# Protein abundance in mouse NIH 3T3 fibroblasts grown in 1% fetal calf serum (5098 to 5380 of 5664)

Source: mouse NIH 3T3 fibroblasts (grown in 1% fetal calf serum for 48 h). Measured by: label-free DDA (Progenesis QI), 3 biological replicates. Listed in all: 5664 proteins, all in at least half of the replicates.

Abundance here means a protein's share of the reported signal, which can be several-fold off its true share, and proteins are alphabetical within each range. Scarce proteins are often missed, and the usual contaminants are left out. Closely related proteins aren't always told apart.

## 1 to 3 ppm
Gene	Accession	Protein
Aar2	Q9D2V5	Protein AAR2 homolog
Abhd12	Q99LR1	Lysophosphatidylserine lipase ABHD12
Abitram	Q80ZQ9	Protein Abitram
Atp6ap2	Q9CYN9	Renin receptor
Atp6v1f	Q9D1K2	V-type proton ATPase subunit F
Atxn3	Q9CVD2	Ataxin-3
Aurkb	O70126	Aurora kinase B
Bak1	O08734	Bcl-2 homologous antagonist/killer
Bcas3	Q8CCN5	BCAS3 microtubule associated cell migration factor
Bloc1s5	Q8R015	Biogenesis of lysosome-related organelles complex 1 subunit 5
Bnc2	Q8BMQ3	Zinc finger protein basonuclin-2
Bod1	Q5SQY2	Biorientation of chromosomes in cell division protein 1
Brat1	Q8C3R1	Integrator complex assembly factor BRAT1
Brms1l	Q3U1T3	Breast cancer metastasis-suppressor 1-like protein
Bub1b	Q9Z1S0	Mitotic checkpoint serine/threonine-protein kinase BUB1 beta
Bud23	Q9CY21	18S rRNA (guanine-N(7))-methyltransferase
Capns2	Q9D7J7	Calpain small subunit 2
Cbx4	O55187	E3 SUMO-protein ligase CBX4
Cdc23	Q8BGZ4	Cell division cycle protein 23 homolog
Cdipt	Q8VDP6	CDP-diacylglycerol--inositol 3-phosphatidyltransferase
Chga	P26339	Chromogranin-A
Chmp3	Q9CQ10	Charged multivesicular body protein 3
Chrac1	Q9JKP8	Chromatin accessibility complex protein 1
Ciao2b	Q9D187	Cytosolic iron-sulfur assembly component 2B
Cog2	Q921L5	Conserved oligomeric Golgi complex subunit 2
Cpt1a	P97742	Carnitine O-palmitoyltransferase 1, liver isoform
D8Ertd738e	Q8R1F0	Leydig cell tumor 10 kDa protein homolog
Dcun1d1	Q9QZ73	DCN1-like protein 1
Dcun1d5	Q9CXV9	DCN1-like protein 5
Dcxr	Q91X52	L-xylulose reductase
Ddx47	Q9CWX9	Probable ATP-dependent RNA helicase DDX47
Dennd1a	Q8K382	DENN domain-containing protein 1A
Dusp12	Q9D0T2	Dual specificity protein phosphatase 12
Dusp3	Q9D7X3	Dual specificity protein phosphatase 3
Efemp2	Q9WVJ9	EGF-containing fibulin-like extracellular matrix protein 2
Emc3	Q99KI3	ER membrane protein complex subunit 3
Enpp3	Q6DYE8	Ectonucleotide pyrophosphatase/phosphodiesterase family member 3
Etv6	P97360	Transcription factor ETV6
Eva1b	Q8K2Y3	Protein eva-1 homolog B
Exd2	Q8VEG4	Exonuclease 3'-5' domain-containing protein 2
Fads3	Q9JJE7	Fatty acid desaturase 3
Fam110c	Q8VE94	Protein FAM110C
Fbxo21	Q8VDH1	F-box only protein 21
Fgd3	O88842	FYVE, RhoGEF and PH domain-containing protein 3
Fgf7	P36363	Fibroblast growth factor 7
Fnta	Q61239	Protein farnesyltransferase/geranylgeranyltransferase type-1 subunit alpha
Foxj3	Q8BUR3	Forkhead box protein J3
Foxo3	Q9WVH4	Forkhead box protein O3
Foxp1	P58462	Forkhead box protein P1
Fxn	O35943	Frataxin, mitochondrial
Gabpa	Q00422	GA-binding protein alpha chain
Gemin6	Q9CX53	Gem-associated protein 6
Gorab	Q8BRM2	RAB6-interacting golgin
Hdac3	O88895	Histone deacetylase 3
Heatr5a	Q5PRF0	HEAT repeat-containing protein 5A
Helz	Q6DFV5	Probable helicase with zinc finger domain
Hemk2	Q6SKR2	Methyltransferase HEMK2
Hoxd11	P23813	Homeobox protein Hox-D11
Hspbap1	Q8BK58	HSPB1-associated protein 1
Hycc1	Q6P9N1	Hyccin
Ifi35	Q9D8C4	Interferon-induced 35 kDa protein homolog
Isca2	Q9DCB8	Iron-sulfur cluster assembly 2 homolog, mitochondrial
Kctd5	Q8VC57	BTB/POZ domain-containing protein KCTD5
Lgals9	O08573	Galectin-9
Lias	Q99M04	Lipoyl synthase, mitochondrial
Lin54	Q571G4	Protein lin-54 homolog
Loxl3	Q9Z175	Lysyl oxidase homolog 3
Man2b1	O09159	Lysosomal alpha-mannosidase
Map4k3	Q99JP0	Mitogen-activated protein kinase kinase kinase kinase 3
Mcts2	Q9CQ21	Malignant T-cell-amplified sequence 2
Mcub	Q810S1	Calcium uniporter regulatory subunit MCUb, mitochondrial
Med20	Q9R0X0	Mediator of RNA polymerase II transcription subunit 20
Metap1d	Q9CPW9	Methionine aminopeptidase 1D, mitochondrial
Mettl13	Q91YR5	eEF1A lysine and N-terminal methyltransferase
Mettl15	Q9DCL4	12S rRNA N(4)-cytidine methyltransferase METTL15
Mkln1	O89050	Muskelin
Mlh1	Q9JK91	DNA mismatch repair protein Mlh1
Mllt11	P97783	Protein AF1q
Mospd2	Q9CWP6	Motile sperm domain-containing protein 2
Mrpl4	Q9DCU6	Large ribosomal subunit protein uL4m
Mrpl48	Q8JZS9	Large ribosomal subunit protein mL48
Mrpl49	Q9CQ40	Large ribosomal subunit protein mL49
Mrpl57	Q9CQF8	Large ribosomal subunit protein mL63
Mrps25	Q9D125	Small ribosomal subunit protein mS25
Msl1	Q6PDM1	Male-specific lethal 1 homolog
Mt1	P02802	Metallothionein-1
Mtf2	Q02395	Metal-response element-binding transcription factor 2
Mustn1	Q99JI1	Musculoskeletal embryonic nuclear protein 1
Nagk	Q9QZ08	N-acetyl-D-glucosamine kinase
Napb	P28663	Beta-soluble NSF attachment protein
Ndc80	Q9D0F1	Kinetochore protein NDC80 homolog
Ndufb1	P0DN34	NADH dehydrogenase [ubiquinone] 1 beta subcomplex subunit 1
Ndufb6	Q3UIU2	NADH dehydrogenase [ubiquinone] 1 beta subcomplex subunit 6
Nipa1	Q8BHK1	Magnesium transporter NIPA1
Nme7	Q9QXL8	Nucleoside diphosphate kinase homolog 7
Npc1	O35604	NPC intracellular cholesterol transporter 1
Npr3	P70180	Atrial natriuretic peptide receptor 3
Nr2c2ap	Q3TV70	Nuclear receptor 2C2-associated protein
Ntpcr	Q9CQA9	Cancer-related nucleoside-triphosphatase homolog
Nxn	P97346	Nucleoredoxin
Pacs2	Q3V3Q7	Phosphofurin acidic cluster sorting protein 2
Pask	Q8CEE6	PAS domain-containing serine/threonine-protein kinase
Paxip1	Q6NZQ4	PAX-interacting protein 1
Pdcl3	Q8BVF2	Phosducin-like protein 3
Pdia2	D3Z6P0	Protein disulfide-isomerase A2
Pla2g12a	Q9EPR2	Group XIIA secretory phospholipase A2
Pnpla6	Q3TRM4	Patatin-like phospholipase domain-containing protein 6
Pole2	O54956	DNA polymerase epsilon subunit 2
Polr2i	P60898	DNA-directed RNA polymerase II subunit RPB9
Polr2j	O08740	DNA-directed RNA polymerase II subunit RPB11
Prkd3	Q8K1Y2	Serine/threonine-protein kinase D3
Prmt3	Q922H1	Protein arginine N-methyltransferase 3
Pter	Q60866	N-acetyltaurine hydrolase
Ptrh1	Q8BW00	Probable peptidyl-tRNA hydrolase
Q3UE31	Q3UE31	Uncharacterized protein KIAA0930 homolog
Ralgapb	Q8BQZ4	Ral GTPase-activating protein subunit beta
Rars2	Q3U186	Probable arginine--tRNA ligase, mitochondrial
Rbbp9	O88851	Serine hydrolase RBBP9
Reep4	Q8K072	Receptor expression-enhancing protein 4
Renbp	P82343	N-acylglucosamine 2-epimerase
Rfc3	Q8R323	Replication factor C subunit 3
Rnaseh2a	Q9CWY8	Ribonuclease H2 subunit A
Rnaset2a	C0HKG5	Ribonuclease T2-A
Rnf181	Q9CY62	E3 ubiquitin-protein ligase RNF181
Rnf185	Q91YT2	E3 ubiquitin-protein ligase RNF185
Rragd	Q7TT45	Ras-related GTP-binding protein D
Rufy2	Q8R4C2	RUN and FYVE domain-containing protein 2
Runx1	Q03347	Runt-related transcription factor 1
Rwdd1	Q9CQK7	RWD domain-containing protein 1
Sapcd2	Q9D818	Suppressor APC domain-containing protein 2
Scrn2	Q8VCA8	Secernin-2
Sdf4	Q61112	45 kDa calcium-binding protein
Sdhaf2	Q8C6I2	Succinate dehydrogenase assembly factor 2, mitochondrial
Secisbp2l	Q6A098	Selenocysteine insertion sequence-binding protein 2-like
Sgk1	Q9WVC6	Serine/threonine-protein kinase Sgk1
Shc3	Q61120	SHC-transforming protein 3
Sik3	Q6P4S6	Serine/threonine-protein kinase SIK3
Slc39a14	Q75N73	Metal cation symporter ZIP14
Slc4a2	P13808	Anion exchange protein 2
Smg8	Q8VE18	Nonsense-mediated mRNA decay factor SMG8
Smug1	Q6P5C5	Single-strand selective monofunctional uracil DNA glycosylase
Sntb1	Q99L88	Beta-1-syntrophin
Snx7	Q9CY18	Sorting nexin-7
Sorbs2	Q3UTJ2	Sorbin and SH3 domain-containing protein 2
Sptlc1	O35704	Serine palmitoyltransferase 1
Stab1	Q8R4Y4	Stabilin-1
Stn1	Q8K2X3	CST complex subunit STN1
Syvn1	Q9DBY1	E3 ubiquitin-protein ligase synoviolin
Taf12	Q8VE65	Transcription initiation factor TFIID subunit 12
Taf2	Q8C176	Transcription initiation factor TFIID subunit 2
Tarbp2	P97473	RISC-loading complex subunit TARBP2
Tdrd7	Q8K1H1	Tudor domain-containing protein 7
Tecpr1	Q80VP0	Tectonin beta-propeller repeat-containing protein 1
Terf2ip	Q91VL8	Telomeric repeat-binding factor 2-interacting protein 1
Thada	A8C756	tRNA (32-2'-O)-methyltransferase regulator THADA
Thumpd3	P97770	tRNA (guanine(6)-N(2))-methyltransferase THUMP3
Tigar	Q8BZA9	Fructose-2,6-bisphosphatase TIGAR
Tmem119	Q8R138	Transmembrane protein 119
Tmem168	Q91VX9	Transmembrane protein 168
Tmem175	Q9CXY1	Endosomal/lysosomal proton channel TMEM175
Tmem237	Q3V0J1	Transmembrane protein 237
Triap1	Q9D8Z2	TP53-regulated inhibitor of apoptosis 1
Trim26	Q99PN3	Tripartite motif-containing protein 26
Trrap	Q80YV3	Transformation/transcription domain-associated protein
Txndc9	Q9CQ79	Thioredoxin domain-containing protein 9
Ube2a	Q9Z255	Ubiquitin-conjugating enzyme E2 A
Ube4a	E9Q735	Ubiquitin conjugation factor E4 A
Uck1	P52623	Uridine-cytidine kinase 1
Uck2	Q99PM9	Uridine-cytidine kinase 2
Uimc1	Q5U5Q9	BRCA1-A complex subunit RAP80
Unc119	Q9Z2R6	Protein unc-119 homolog A
Unkl	Q5FWH2	Putative E3 ubiquitin-protein ligase UNKL
Usp16	Q99LG0	Ubiquitin carboxyl-terminal hydrolase 16
Vipas39	Q8BGQ1	Spermatogenesis-defective protein 39 homolog
Xpot	Q9CRT8	Exportin-T
Zfyve16	Q80U44	Zinc finger FYVE domain-containing protein 16
Znf24	Q91VN1	Zinc finger protein 24
Znf385a	Q8VD12	Zinc finger protein 385A
Znf426	Q8R1D1	Zinc finger protein 426
Znf503	Q7TMA2	Zinc finger protein 503

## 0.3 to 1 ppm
Gene	Protein id	Name
Abhd11	Q8K4F5	sn-1-specific diacylglycerol lipase ABHD11
Actr5	Q80US4	Actin-related protein 5
Aida	Q8C4Q6	Axin interactor, dorsalization-associated protein
Ankrd46	Q8BTZ5	Ankyrin repeat domain-containing protein 46
Aplf	Q9D842	Aprataxin and PNK-like factor
Apobec3	Q99J72	DNA dC->dU-editing enzyme APOBEC-3
Appl2	Q8K3G9	DCC-interacting protein 13-beta
Arhgap32	Q811P8	Rho GTPase-activating protein 32
Atg12	Q9CQY1	Ubiquitin-like protein ATG12
Atg7	Q9D906	Ubiquitin-like modifier-activating enzyme ATG7
Atpaf1	Q811I0	ATP synthase mitochondrial F1 complex assembly factor 1
Atrn	Q9WU60	Attractin
Bsdc1	Q80Y55	BSD domain-containing protein 1
Camkk2	Q8C078	Calcium/calmodulin-dependent protein kinase kinase 2
Ccdc97	Q9DBT3	Coiled-coil domain-containing protein 97
Chchd5	Q9CQP3	Coiled-coil-helix-coiled-coil-helix domain-containing protein 5
Cidec	P56198	Lipid transferase CIDEC
Clmp	Q8R373	CXADR-like membrane protein
Clspn	Q80YR7	Claspin
Cnot8	Q9D8X5	CCR4-NOT transcription complex subunit 8
Cnst	Q8CBC4	Consortin
Cpne7	Q0VE82	Copine-7
Cr1l	Q64735	Complement component receptor 1-like protein
Dctn5	Q9QZB9	Dynactin subunit 5
Dmwd	Q08274	Dystrophia myotonica WD repeat-containing protein
Dnaaf10	Q8BGF3	Dynein axonemal assembly factor 10
Dync2li1	Q8K0T2	Cytoplasmic dynein 2 light intermediate chain 1
Egln1	Q91YE3	Egl nine homolog 1
Eif4e2	Q8BMB3	Eukaryotic translation initiation factor 4E type 2
Epn1	Q80VP1	Epsin-1
Ergic3	Q9CQE7	Endoplasmic reticulum-Golgi intermediate compartment protein 3
Fbn2	Q61555	Fibrillin-2
Fbxl15	Q91W61	F-box/LRR-repeat protein 15
Fbxl7	Q5BJ29	F-box/LRR-repeat protein 7
Fkbp14	P59024	Peptidyl-prolyl cis-trans isomerase FKBP14
Gab1	Q9QYY0	GRB2-associated-binding protein 1
Gk	Q64516	Glycerol kinase
Gnpat	P98192	Dihydroxyacetone phosphate acyltransferase
Gorasp1	Q91X51	Golgi reassembly-stacking protein 1
Hmgn3	Q9DCB1	High mobility group nucleosome-binding domain-containing protein 3
Hps5	P59438	BLOC-2 complex member HPS5
Ints6	Q6PCM2	Integrator complex subunit 6
Itprid2	Q922B9	Protein ITPRID2
Kif20a	P97329	Kinesin-like protein KIF20A
Ldah	Q8BVA5	Lipid droplet-associated hydrolase
Lrrc8a	Q80WG5	Volume-regulated anion channel subunit LRRC8A
Lsp1	P19973	Lymphocyte-specific protein 1
Lzic	Q8K3C3	Protein LZIC
Maml1	Q6T264	Mastermind-like protein 1
Manbal	Q9D8X0	Protein MANBAL
Mcu	Q3UMR5	Calcium uniporter protein, mitochondrial
Mef2b	O55087	Myocyte-specific enhancer factor 2B
Meltf	Q9R0R1	Melanotransferrin
Mpc2	Q9D023	Mitochondrial pyruvate carrier 2
Mtmr12	Q80TA6	Myotubularin-related protein 12
Ndufa13	Q9ERS2	NADH dehydrogenase [ubiquinone] 1 alpha subcomplex subunit 13
Nipsnap3b	Q9CQE1	Protein NipSnap homolog 3B
Nmnat1	Q9EPA7	Nicotinamide/nicotinic acid mononucleotide adenylyltransferase 1
Nrf1	Q9WU00	Nuclear respiratory factor 1
Nrp2	O35375	Neuropilin-2
Nudt4	Q8R2U6	Diphosphoinositol polyphosphate phosphohydrolase 2
Pank1	Q8K4K6	Pantothenate kinase 1
Phf14	Q9D4H9	PHD finger protein 14
Pja1	O55176	E3 ubiquitin-protein ligase Praja-1
Pmf1	Q9CPV5	Polyamine-modulated factor 1
Polr3e	Q9CZT4	DNA-directed RNA polymerase III subunit RPC5
Prdm10	Q3UTQ7	PR domain zinc finger protein 10
R3hdm2	Q80TM6	R3H domain-containing protein 2
Rhot2	Q8JZN7	Mitochondrial Rho GTPase 2
Rlig1	Q8BHN7	RNA ligase 1
Rmdn3	Q3UJU9	Regulator of microtubule dynamics protein 3
Rnaseh2c	Q9CQ18	Ribonuclease H2 subunit C
Rnf220	Q6PDX6	E3 ubiquitin-protein ligase Rnf220
Rusf1	Q91W34	RUS family member 1
Sgcb	P82349	Beta-sarcoglycan
Slc6a9	P28571	Sodium- and chloride-dependent glycine transporter 1
Snupn	Q80W37	Snurportin-1
Sprtn	G3X912	DNA-dependent metalloprotease SPRTN
Ssbp2	Q9CYZ8	Single-stranded DNA-binding protein 2
Stard3nl	Q9DCI3	STARD3 N-terminal-like protein
Stat2	Q9WVL2	Signal transducer and activator of transcription 2
Stx17	Q9D0I4	Syntaxin-17
Tacc1	Q6Y685	Transforming acidic coiled-coil-containing protein 1
Tank	P70347	TRAF family member-associated NF-kappa-B activator
Tbrg1	Q3UB74	Transforming growth factor beta regulator 1
Tdrd1	Q99MV1	Tudor domain-containing protein 1
Tex35	Q14BK3	Testis-expressed protein 35
Tipin	Q91WA1	TIMELESS-interacting protein
Tnnt3	Q9QZ47	Troponin T, fast skeletal muscle
Trafd1	Q3UDK1	TRAF-type zinc finger domain-containing protein 1
Trim2	Q9ESN6	Tripartite motif-containing protein 2
Ttc39b	Q8BYY4	Tetratricopeptide repeat protein 39B
Ublcp1	Q8BGR9	Ubiquitin-like domain-containing CTD phosphatase 1
Usp40	Q8BWR4	Ubiquitin carboxyl-terminal hydrolase 40
Uxs1	Q91XL3	UDP-glucuronic acid decarboxylase 1
Vamp1	Q62442	Vesicle-associated membrane protein 1
Vps26c	O35075	Vacuolar protein sorting-associated protein 26C
Wdr55	Q9CX97	WD repeat-containing protein 55
Xiap	Q60989	E3 ubiquitin-protein ligase XIAP
Zfand1	Q8BFR6	AN1-type zinc finger protein 1
Znf131	Q8K3J5	Zinc finger protein 131
Znf219	Q6IQX8	Zinc finger protein 219
Znf687	Q9D2D7	Zinc finger protein 687